# Proteome changes in wild-type human HFF-1 fibroblasts 48 h after cytomegalovirus infection (rows 1–258 of 517)

Wild-type HFF-1 primary human foreskin fibroblasts were infected with human cytomegalovirus (HCMV) at MOI 0.1 or mock-treated, and whole-cell proteomes were compared 48 h later. HCMV is a β-herpesvirus that triggers an interferon response in fibroblasts. It also reprograms host cells, pushing them toward a cell-cycle-like state that supports viral DNA replication.

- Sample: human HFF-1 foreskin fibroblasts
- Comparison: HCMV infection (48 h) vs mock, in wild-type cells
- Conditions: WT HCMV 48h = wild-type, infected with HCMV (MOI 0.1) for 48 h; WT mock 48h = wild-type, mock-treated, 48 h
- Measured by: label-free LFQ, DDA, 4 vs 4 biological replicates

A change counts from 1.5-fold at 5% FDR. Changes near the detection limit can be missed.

Of 5164 proteins tested, 273 were higher and 244 lower in “WT HCMV 48h” than in “WT mock 48h”.

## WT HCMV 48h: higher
- Interferon-induced GTP-binding protein Mx1 (MX1) [P20591]  1900x, 4/4 agree
- Interferon-induced protein with tetratricopeptide repeats 2 (IFIT2) [P09913]  950x, 4/4 agree
- Interferon-induced protein with tetratricopeptide repeats 3 (IFIT3) [O14879]  69x, 4/4 agree
- 2'-5'-oligoadenylate synthase 3 (OAS3) [Q9Y6K5]  67x, 4/4 agree
- Antiviral innate immune response receptor RIG-I (RIGI) [O95786]  52x, 4/4 agree
- Interferon-induced GTP-binding protein Mx2 (MX2) [P20592]  39x, 4/4 agree
- Antiviral innate immune response effector IFIT1 (IFIT1) [P09914]  37x, 4/4 agree
- Ubiquitin-like protein ISG15 (ISG15) [P05161]  34x, 4/4 agree
- Probable ATP-dependent RNA helicase DDX60 (DDX60) [Q8IY21]  29x, 4/4 agree
- 3'-5' exoribonuclease HELZ2 (HELZ2) [Q9BYK8]  13x, 4/4 agree
- Kinesin-like protein KIFC1 (KIFC1) [Q9BW19]  8.3x, 4/4 agree
- HLA class I histocompatibility antigen, alpha chain F (HLA-F) [P30511]  7.9x, 3/3 agree
- Centromere protein F (CENPF) [P49454]  7.8x, 4/4 agree
- Thymidine phosphorylase (TYMP) [P19971]  7.1x, 4/4 agree
- Targeting protein for Xklp2 (TPX2) [Q9ULW0]  6.8x, 4/4 agree
- Urokinase-type plasminogen activator (PLAU) [P00749]  6.5x, 4/4 agree
- Protein mono-ADP-ribosyltransferase PARP9 (PARP9) [Q8IXQ6]  6.4x, 4/4 agree
- Sterile alpha motif domain-containing protein 9-like (SAMD9L) [Q8IVG5]  6.2x, 4/4 agree
- Inner centromere protein (INCENP) [Q9NQS7]  6x, 4/4 agree
- HLA class I histocompatibility antigen, B alpha chain (HLA-B) [P01889]  5.7x, 4/4 agree
- Nucleolar and spindle-associated protein 1 (NUSAP1) [Q9BXS6]  5.5x, 4/4 agree
- Proliferation marker protein Ki-67 (MKI67) [P46013]  5.5x, 4/4 agree
- E3 ubiquitin-protein ligase DTX3L (DTX3L) [Q8TDB6]  5.4x, 4/4 agree
- Serine/threonine-protein kinase greatwall (MASTL) [Q96GX5]  5.4x, 4/4 agree
- Kinesin-like protein KIF22 (KIF22) [Q14807]  5.1x, 4/4 agree
- Galectin-3-binding protein (LGALS3BP) [Q08380]  5.1x, 4/4 agree
- Ribonucleoside-diphosphate reductase subunit M2 (RRM2) [P31350]  4.8x, 4/4 agree
- Cytoskeleton-associated protein 2 (CKAP2) [Q8WWK9]  4.7x, 4/4 agree
- Protein mono-ADP-ribosyltransferase PARP14 (PARP14) [Q460N5]  4.6x, 4/4 agree
- DNA topoisomerase 2-alpha (TOP2A) [P11388]  4.6x, 4/4 agree
- Deoxynucleoside triphosphate triphosphohydrolase SAMHD1 (SAMHD1) [Q9Y3Z3]  4.4x, 4/4 agree
- HLA class I histocompatibility antigen, C alpha chain (HLA-C) [P10321]  4.4x, 4/4 agree
- Transmembrane protein 62 (TMEM62) [Q0P6H9]  4.3x, 4/4 agree
- Kinesin-like protein KIF11 (KIF11) [P52732]  4.2x, 4/4 agree
- Sp110 nuclear body protein (SP110) [Q9HB58]  4.1x, 4/4 agree
- Cell division cycle protein 20 homolog (CDC20) [Q12834]  4x, 4/4 agree
- Anillin (ANLN) [Q9NQW6]  3.9x, 4/4 agree
- Interferon-induced 35 kDa protein (IFI35) [P80217]  3.9x, 4/4 agree
- Apolipoprotein L2 (APOL2) [Q9BQE5]  3.9x, 4/4 agree
- Protein regulator of cytokinesis 1 (PRC1) [O43663]  3.8x, 3/3 agree
- Antigen peptide transporter 2 (TAP2) [Q03519]  3.8x, 4/4 agree
- Polyribonucleotide nucleotidyltransferase 1, mitochondrial (PNPT1) [Q8TCS8]  3.7x, 4/4 agree
- Tudor domain-containing protein 7 (TDRD7) [Q8NHU6]  3.6x, 4/4 agree
- Signal transducer and activator of transcription 1-alpha/beta (STAT1) [P42224]  3.5x, 4/4 agree
- N-myc-interactor (NMI) [Q13287]  3.5x, 4/4 agree
- Kinesin-like protein KIF23 (KIF23) [Q02241]  3.5x, 4/4 agree
- Anion exchange protein 2 (SLC4A2) [P04920]  3.5x, 4/4 agree
- Kinesin-like protein KIF2C (KIF2C) [Q99661]  3.5x, 4/4 agree
- Antigen peptide transporter 1 (TAP1) [Q03518]  3.4x, 4/4 agree
- Borealin (CDCA8) [Q53HL2]  3.3x, 4/4 agree
- Proteasome subunit beta type-9 (PSMB9) [P28065]  3.2x, 4/4 agree
- Collagen alpha-2(IV) chain (COL4A2) [P08572]  3.2x, 4/4 agree
- Podocalyxin (PODXL) [O00592]  3.2x, 4/4 agree
- Interstitial collagenase (MMP1) [P03956]  3.2x, 4/4 agree
- Protein AF1q (MLLT11) [Q13015]  3.1x, 3/3 agree
- ATPase family AAA domain-containing protein 3B (ATAD3B) [Q5T9A4]  3.1x, 4/4 agree
- Smoothelin (SMTN) [P53814]  2.9x, 4/4 agree
- Sequestosome-1 (SQSTM1) [Q13501]  2.8x, 4/4 agree
- Beta-2-microglobulin (B2M) [P61769]  2.8x, 4/4 agree
- Ubiquitin-like modifier-activating enzyme 7 (UBA7) [P41226]  2.8x, 4/4 agree
- E3 ubiquitin-protein ligase RNF213 (RNF213) [Q63HN8]  2.8x, 4/4 agree
- E3 ubiquitin-protein ligase TRIM21 (TRIM21) [P19474]  2.8x, 4/4 agree
- Synemin (SYNM) [O15061]  2.8x, 4/4 agree
- Calcium-binding and coiled-coil domain-containing protein 1 (CALCOCO1) [Q9P1Z2]  2.8x, 4/4 agree
- Phosphatase and actin regulator 4 (PHACTR4) [Q8IZ21]  2.7x, 4/4 agree
- Proteasome subunit beta type-10 (PSMB10) [P40306]  2.7x, 4/4 agree
- Three-prime repair exonuclease 1 (TREX1) [Q9NSU2]  2.7x, 4/4 agree
- Sterile alpha motif domain-containing protein 9 (SAMD9) [Q5K651]  2.6x, 4/4 agree
- Zinc finger CCCH-type antiviral protein 1 (ZC3HAV1) [Q7Z2W4]  2.6x, 4/4 agree
- SHC SH2 domain-binding protein 1 (SHCBP1) [Q8NEM2]  2.5x, 4/4 agree
- Adhesion G protein-coupled receptor E5 (ADGRE5) [P48960]  2.5x, 4/4 agree
- Cytosol aminopeptidase (LAP3) [P28838]  2.5x, 4/4 agree
- Tapasin (TAPBP) [O15533]  2.5x, 4/4 agree
- Rac GTPase-activating protein 1 (RACGAP1) [Q9H0H5]  2.5x, 4/4 agree
- Transcription factor MafF (MAFF) [Q9ULX9]  2.5x, 4/4 agree
- Interferon-induced transmembrane protein 3 (IFITM3) [Q01628]  2.4x, 4/4 agree
- Huntingtin-interacting protein 1-related protein (HIP1R) [O75146]  2.4x, 4/4 agree
- Purine nucleoside phosphorylase (PNP) [P00491]  2.4x, 4/4 agree
- 1-phosphatidylinositol 4,5-bisphosphate phosphodiesterase beta-4 (PLCB4) [Q15147]  2.4x, 4/4 agree
- Intercellular adhesion molecule 1 (ICAM1) [P05362]  2.4x, 4/4 agree
- Protein mono-ADP-ribosyltransferase PARP12 (PARP12) [Q9H0J9]  2.4x, 4/4 agree
- AF4/FMR2 family member 4 (AFF4) [Q9UHB7]  2.4x, 4/4 agree
- Tryptophan--tRNA ligase, cytoplasmic (WARS1) [P23381]  2.4x, 4/4 agree
- Interferon-induced, double-stranded RNA-activated protein kinase (EIF2AK2) [P19525]  2.3x, 4/4 agree
- Progranulin (GRN) [P28799]  2.3x, 4/4 agree
- Alpha-internexin (INA) [Q16352]  2.3x, 4/4 agree
- Caspase-7 (CASP7) [P55210]  2.3x, 4/4 agree
- RelA-associated inhibitor (PPP1R13L) [Q8WUF5]  2.3x, 4/4 agree
- Sodium-dependent phosphate transporter 1 (SLC20A1) [Q8WUM9]  2.3x, 4/4 agree
- Bromodomain adjacent to zinc finger domain protein 1A (BAZ1A) [Q9NRL2]  2.3x, 4/4 agree
- HLA class I histocompatibility antigen, A alpha chain (HLA-A) [P04439]  2.2x, 4/4 agree
- Low-density lipoprotein receptor-related protein 10 (LRP10) [Q7Z4F1]  2.2x, 4/4 agree
- E3 ubiquitin-protein ligase TRIM22 (TRIM22) [Q8IYM9]  2.2x, 4/4 agree
- Superoxide dismutase [Mn], mitochondrial (SOD2) [P04179]  2.2x, 4/4 agree
- Histone H1.0 (H1-0) [P07305]  2.2x, 4/4 agree
- Vesicle-associated membrane protein 5 (VAMP5) [O95183]  2.2x, 4/4 agree
- Butyrophilin subfamily 2 member A1 (BTN2A1) [Q7KYR7]  2.2x, 4/4 agree
- Plasmanylethanolamine desaturase 1 (PEDS1) [A5PLL7]  2.1x, 3/3 agree
- Hepatocyte growth factor receptor (MET) [P08581]  2.1x, 4/4 agree
- Peptidyl-prolyl cis-trans isomerase F, mitochondrial (PPIF) [P30405]  2.1x, 4/4 agree
- Mitochondrial import receptor subunit TOM5 homolog (TOMM5) [Q8N4H5]  2.1x, 4/4 agree
- Guanylate-binding protein 1 (GBP1) [P32455]  2.1x, 4/4 agree
- Ubiquitin-conjugating enzyme E2 C (UBE2C) [O00762]  2.1x, 4/4 agree
- 2',3'-cyclic-nucleotide 3'-phosphodiesterase (CNP) [P09543]  2.1x, 4/4 agree
- Type-1 angiotensin II receptor-associated protein (AGTRAP) [Q6RW13]  2.1x, 4/4 agree
- Chromatin assembly factor 1 subunit B (CHAF1B) [Q13112]  2.1x, 4/4 agree
- OCIA domain-containing protein 2 (OCIAD2) [Q56VL3]  2.1x, 4/4 agree
- Probable ATP-dependent RNA helicase DDX10 (DDX10) [Q13206]  2.1x, 4/4 agree
- Mitochondrial genome maintenance exonuclease 1 (MGME1) [Q9BQP7]  2.1x, 3/3 agree
- Protein ENL (MLLT1) [Q03111]  2x, 3/3 agree
- DET1- and DDB1-associated protein 1 (DDA1) [Q9BW61]  2x, 3/3 agree
- Prostaglandin G/H synthase 2 (PTGS2) [P35354]  2x, 4/4 agree
- MRG/MORF4L-binding protein (MRGBP) [Q9NV56]  2x, 3/3 agree
- Calcium-binding and coiled-coil domain-containing protein 2 (CALCOCO2) [Q13137]  2x, 4/4 agree
- Cell cycle progression protein 1 (CCPG1) [Q9ULG6]  2x, 4/4 agree
- WD repeat and HMG-box DNA-binding protein 1 (WDHD1) [O75717]  2x, 4/4 agree
- Sterol O-acyltransferase 1 (SOAT1) [P35610]  2x, 4/4 agree

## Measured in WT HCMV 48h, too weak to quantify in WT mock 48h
- 2'-5'-oligoadenylate synthase-like protein (OASL) [Q15646]  4/4 replicates
- Bone marrow stromal antigen 2 (BST2) [Q10589]  4/4 replicates
- UMP-CMP kinase 2, mitochondrial (CMPK2) [Q5EBM0]  4/4 replicates
- Interferon-stimulated gene 20 kDa protein (ISG20) [Q96AZ6]  4/4 replicates
- Galectin-9 (LGALS9) [O00182]  4/4 replicates
- E3 ISG15--protein ligase HERC5 (HERC5) [Q9UII4]  4/4 replicates
- Probable E3 ubiquitin-protein ligase HERC6 (HERC6) [Q8IVU3]  4/4 replicates
- Hyaluronan mediated motility receptor (HMMR) [O75330]  4/4 replicates
- S-adenosylmethionine-dependent nucleotide dehydratase RSAD2 (RSAD2) [Q8WXG1]  4/4 replicates
- Mitochondrial tRNA methylthiotransferase CDK5RAP1 (CDK5RAP1) [Q96SZ6]  4/4 replicates
- Interferon-induced protein 44 (IFI44) [Q8TCB0]  4/4 replicates
- ATP-dependent RNA helicase DHX58 (DHX58) [Q96C10]  4/4 replicates
- Transforming acidic coiled-coil-containing protein 3 (TACC3) [Q9Y6A5]  4/4 replicates
- GMP reductase 1 (GMPR) [P36959]  4/4 replicates
- G2 and S phase-expressed protein 1 (GTSE1) [Q9NYZ3]  4/4 replicates
- Cysteine-rich motor neuron 1 protein (CRIM1) [Q9NZV1]  4/4 replicates
- Tripartite motif-containing protein 14 (TRIM14) [Q14142]  4/4 replicates
- Origin recognition complex subunit 1 (ORC1) [Q13415]  4/4 replicates
- Solute carrier family 15 member 3 (SLC15A3) [Q8IY34]  4/4 replicates
- Protein SAAL1 (SAAL1) [Q96ER3]  4/4 replicates
- Ribosome biogenesis protein SLX9 homolog (SLX9) [Q9NSI2]  4/4 replicates
- PCNA-associated factor (PCLAF) [Q15004]  4/4 replicates
- UL16-binding protein 2 (ULBP2/RAET1G/RAET1L) [Q9BZM5]  4/4 replicates
- Translation initiation factor eIF2 assembly protein (CDC123) [O75794]  4/4 replicates
- GPI ethanolamine phosphate transferase 3, catalytic subunit (PIGO) [Q8TEQ8]  4/4 replicates

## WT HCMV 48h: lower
- Collagen alpha-1(III) chain (COL3A1) [P02461]  31x, 4/4 agree
- Collagen alpha-1(I) chain (COL1A1) [P02452]  21x, 4/4 agree
- Collagen alpha-2(I) chain (COL1A2) [P08123]  9.4x, 4/4 agree
- Procollagen C-endopeptidase enhancer 1 (PCOLCE) [Q15113]  6.5x, 4/4 agree
- Collagen alpha-1(XII) chain (COL12A1) [Q99715]  6.2x, 4/4 agree
- Platelet-derived growth factor receptor alpha (PDGFRA) [P16234]  5.8x, 4/4 agree
- Collectin-12 (COLEC12) [Q5KU26]  5.8x, 4/4 agree
- Golgi apparatus protein 1 (GLG1) [Q92896]  5.6x, 4/4 agree
- Insulin-like growth factor-binding protein 5 (IGFBP5) [P24593]  4.6x, 4/4 agree
- Gap junction alpha-1 protein (GJA1) [P17302]  4.5x, 4/4 agree
- Protein Wnt-5a (WNT5A) [P41221]  4x, 4/4 agree
- Syndecan-2 (SDC2) [P34741]  4x, 4/4 agree
- Programmed cell death protein 4 (PDCD4) [Q53EL6]  4x, 4/4 agree
- LisH domain-containing protein ARMC9 (ARMC9) [Q7Z3E5]  3.9x, 4/4 agree
- cGMP-specific 3',5'-cyclic phosphodiesterase (PDE5A) [O76074]  3.9x, 4/4 agree
- Inositol 1,4,5-triphosphate receptor associated 1 (IRAG1) [Q9Y6F6]  3.7x, 4/4 agree
- Thyrotropin-releasing hormone-degrading ectoenzyme (TRHDE) [Q9UKU6]  3.7x, 4/4 agree
- Leiomodin-1 (LMOD1) [P29536]  3.6x, 4/4 agree
- Collagen triple helix repeat-containing protein 1 (CTHRC1) [Q96CG8]  3.5x, 3/3 agree
- Collagen alpha-1(V) chain (COL5A1) [P20908]  3.5x, 4/4 agree
- Protein mono-ADP-ribosyltransferase PARP10 (PARP10) [Q53GL7]  3.5x, 4/4 agree
- Neurabin-2 (PPP1R9B) [Q96SB3]  3.4x, 4/4 agree
- Glypican-1 (GPC1) [P35052]  3.4x, 4/4 agree
- Sorting nexin-18 (SNX18) [Q96RF0]  3.2x, 4/4 agree
- Elastin (ELN) [P15502]  3.2x, 4/4 agree
- Cytoplasmic aconitate hydratase (ACO1) [P21399]  3.1x, 4/4 agree
- Cell migration-inducing and hyaluronan-binding protein (CEMIP) [Q8WUJ3]  3.1x, 4/4 agree
- Protein bicaudal C homolog 1 (BICC1) [Q9H694]  3x, 3/3 agree
- Tyrosine-protein phosphatase non-receptor type 13 (PTPN13) [Q12923]  2.9x, 4/4 agree
- Matrix-remodeling-associated protein 5 (MXRA5) [Q9NR99]  2.9x, 4/4 agree
- Neuronal growth regulator 1 (NEGR1) [Q7Z3B1]  2.8x, 3/3 agree
- Transmembrane protein 119 (TMEM119) [Q4V9L6]  2.8x, 4/4 agree
- Protein Shroom3 (SHROOM3) [Q8TF72]  2.8x, 4/4 agree
- Myosin regulatory light polypeptide 9 (MYL9) [P24844]  2.8x, 4/4 agree
- LIM and cysteine-rich domains protein 1 (LMCD1) [Q9NZU5]  2.7x, 4/4 agree
- Sacsin (SACS) [Q9NZJ4]  2.7x, 4/4 agree
- Formin-2 (FMN2) [Q9NZ56]  2.7x, 4/4 agree
- Uncharacterized protein C1orf198 (C1orf198) [Q9H425]  2.7x, 4/4 agree
- Thrombospondin-1 (THBS1) [P07996]  2.7x, 4/4 agree
- Synaptopodin-2 (SYNPO2) [Q9UMS6]  2.6x, 4/4 agree
- Retinol dehydrogenase 10 (RDH10) [Q8IZV5]  2.6x, 4/4 agree
- Dual specificity protein phosphatase 12 (DUSP12) [Q9UNI6]  2.6x, 2/2 agree
- Latexin (LXN) [Q9BS40]  2.6x, 4/4 agree
- Mannan-binding lectin serine protease 1 (MASP1) [P48740]  2.6x, 3/3 agree
- LIM and calponin homology domains-containing protein 1 (LIMCH1) [Q9UPQ0]  2.6x, 3/3 agree
- Transforming growth factor beta-1-induced transcript 1 protein (TGFB1I1) [O43294]  2.6x, 4/4 agree
- Small EDRK-rich factor 2 (SERF2) [P84101]  2.6x, 4/4 agree
- Stimulator of interferon genes protein (STING1) [Q86WV6]  2.6x, 4/4 agree
- Phospholipid hydroperoxide glutathione peroxidase GPX4 (GPX4) [P36969]  2.5x, 3/3 agree
- FERM domain-containing protein 6 (FRMD6) [Q96NE9]  2.5x, 4/4 agree
- Protocadherin gamma-C3 (PCDHGC3) [Q9UN70]  2.5x, 4/4 agree
- Rho GTPase-activating protein 35 (ARHGAP35) [Q9NRY4]  2.5x, 4/4 agree
- Refilin-B (RFLNB) [Q8N5W9]  2.5x, 2/2 agree
- Nuclear factor 1 X-type (NFIX) [Q14938]  2.5x, 2/2 agree
- Filamin-binding LIM protein 1 (FBLIM1) [Q8WUP2]  2.5x, 4/4 agree
- Platelet-derived growth factor receptor beta (PDGFRB) [P09619]  2.4x, 4/4 agree
- DENN domain-containing protein 2B (DENND2B) [P78524]  2.4x, 4/4 agree
- A disintegrin and metalloproteinase with thrombospondin motifs 1 (ADAMTS1) [Q9UHI8]  2.4x, 3/3 agree
- Tropomyosin beta chain (TPM2) [P07951]  2.4x, 4/4 agree
- Cdc42 effector protein 3 (CDC42EP3) [Q9UKI2]  2.4x, 4/4 agree
- Endosialin (CD248) [Q9HCU0]  2.4x, 4/4 agree
- Pre-B-cell leukemia transcription factor 1 (PBX1) [P40424]  2.4x, 2/2 agree
- Four and a half LIM domains protein 1 (FHL1) [Q13642]  2.4x, 4/4 agree
- Inositol polyphosphate 4-phosphatase type II (INPP4B) [O15327]  2.4x, 4/4 agree
- AT-rich interactive domain-containing protein 5B (ARID5B) [Q14865]  2.3x, 3/3 agree
- Lumican (LUM) [P51884]  2.3x, 4/4 agree
- Tropomyosin alpha-1 chain (TPM1) [P09493]  2.3x, 4/4 agree
- Aldehyde dehydrogenase 1A1 (ALDH1A1) [P00352]  2.3x, 4/4 agree
- Integrin alpha-4 (ITGA4) [P13612]  2.3x, 4/4 agree
- Peptidyl-prolyl cis-trans isomerase NIMA-interacting 4 (PIN4) [Q9Y237]  2.3x, 3/3 agree
- DCC-interacting protein 13-beta (APPL2) [Q8NEU8]  2.3x, 4/4 agree
- Slit homolog 2 protein (SLIT2) [O94813]  2.2x, 4/4 agree
- Putative hydrolase DDAH2 (DDAH2) [O95865]  2.2x, 4/4 agree
- Heat shock protein beta-6 (HSPB6) [O14558]  2.2x, 4/4 agree
- Ras GTPase-activating-like protein IQGAP3 (IQGAP3) [Q86VI3]  2.2x, 4/4 agree
- Cellular retinoic acid-binding protein 2 (CRABP2) [P29373]  2.2x, 4/4 agree
- Disabled homolog 2 (DAB2) [P98082]  2.2x, 4/4 agree
- Ankyrin repeat domain-containing protein 13A (ANKRD13A) [Q8IZ07]  2.2x, 4/4 agree
- Palladin (PALLD) [Q8WX93]  2.2x, 4/4 agree
- Death domain-associated protein 6 (DAXX) [Q9UER7]  2.1x, 2/2 agree
- Carboxypeptidase M (CPM) [P14384]  2.1x, 4/4 agree
- CBP80/20-dependent translation initiation factor (CTIF) [O43310]  2.1x, 4/4 agree
- Short-chain dehydrogenase/reductase 3 (DHRS3) [O75911]  2.1x, 3/3 agree
- Myosin light chain kinase, smooth muscle (MYLK) [Q15746]  2.1x, 4/4 agree
- Neuropilin-1 (NRP1) [O14786]  2.1x, 4/4 agree
- TBC1 domain family member 17 (TBC1D17) [Q9HA65]  2.1x, 2/2 agree
- FERM, ARHGEF and pleckstrin domain-containing protein 1 (FARP1) [Q9Y4F1]  2x, 4/4 agree
- Tensin-3 (TNS3) [Q68CZ2]  2x, 4/4 agree
- Integrin alpha-11 (ITGA11) [Q9UKX5]  2x, 4/4 agree
- Collagen alpha-2(V) chain (COL5A2) [P05997]  2x, 4/4 agree
- PDZ and LIM domain protein 2 (PDLIM2) [Q96JY6]  2x, 4/4 agree
- Serine/threonine-protein kinase TBK1 (TBK1) [Q9UHD2]  2x, 4/4 agree
- Pleckstrin homology domain-containing family A member 5 (PLEKHA5) [Q9HAU0]  2x, 4/4 agree
- Cullin-7 (CUL7) [Q14999]  2x, 4/4 agree
- Chromodomain-helicase-DNA-binding protein 3 (CHD3) [Q12873]  2x, 4/4 agree
- Myristoylated alanine-rich C-kinase substrate (MARCKS) [P29966]  2x, 4/4 agree
- Caldesmon (CALD1) [Q05682]  2x, 4/4 agree
- Putative nucleotidyltransferase MAB21L1 (MAB21L1/MAB21L2) [Q13394]  2x, 2/2 agree
- 5'-nucleotidase domain-containing protein 2 (NT5DC2) [Q9H857]  2x, 4/4 agree
- Inactive tyrosine-protein kinase PRAG1 (PRAG1) [Q86YV5]  1.9x, 4/4 agree
- High mobility group protein B1 (HMGB1/HMGB1P1) [P09429]  1.9x, 4/4 agree
- Charged multivesicular body protein 2a (CHMP2A) [O43633]  1.9x, 4/4 agree
- RNA-binding protein with multiple splicing (RBPMS) [Q93062]  1.9x, 4/4 agree
- Delta-sarcoglycan (SGCD) [Q92629]  1.9x, 4/4 agree
- SHC-transforming protein 1 (SHC1) [P29353]  1.9x, 4/4 agree
- Nucleus accumbens-associated protein 1 (NACC1) [Q96RE7]  1.9x, 4/4 agree
- COUP transcription factor 2 (NR2F2/NR2F1) [P24468]  1.9x, 2/2 agree
- Dynamin-1 (DNM1) [Q05193]  1.9x, 4/4 agree
- Rho GTPase-activating protein 5 (ARHGAP5) [Q13017]  1.9x, 4/4 agree
- Formin-binding protein 1 (FNBP1) [Q96RU3]  1.9x, 3/3 agree
- Cyclin-dependent kinase 6 (CDK6) [Q00534]  1.9x, 3/3 agree
- Cathepsin Z (CTSZ) [Q9UBR2]  1.9x, 4/4 agree
- Prolyl endopeptidase-like (PREPL) [Q4J6C6]  1.9x, 4/4 agree
- Four and a half LIM domains protein 3 (FHL3) [Q13643]  1.9x, 4/4 agree
- PDZ and LIM domain protein 4 (PDLIM4) [P50479]  1.9x, 4/4 agree
- Tetratricopeptide repeat protein 39C (TTC39C) [Q8N584]  1.9x, 4/4 agree

Interferon-stimulated proteins dominate the increases (MX1, IFIT family, OAS3, RIG-I, ISG15, HERC5, RSAD2), together with mitotic and proliferation proteins such as KIFC1, CENPF, TPX2 and Ki-67. Collagens I, III, V and XII, PCOLCE and both PDGF receptors decrease. At this low multiplicity the culture mixes infected and bystander cells, and the largest folds involve proteins barely detected in mock cells, so their exact size is imprecise.